Title: Hemi-BMP 18:1_18:1_16:0

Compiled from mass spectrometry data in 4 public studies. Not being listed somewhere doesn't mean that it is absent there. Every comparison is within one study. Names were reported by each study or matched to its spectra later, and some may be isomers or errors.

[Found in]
iPSC-derived microglia (Homo sapiens): 2 studies
HAP1 cells (Homo sapiens): 1 study
HEK293 cells (Homo sapiens): 1 study
brain (Mus musculus): 1 study
cortex (Mus musculus): 1 study

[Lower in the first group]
GBA1 knockout vs wild type, in human iPSC-derived microglia-like cells (iMG): 2.4-fold (n=3)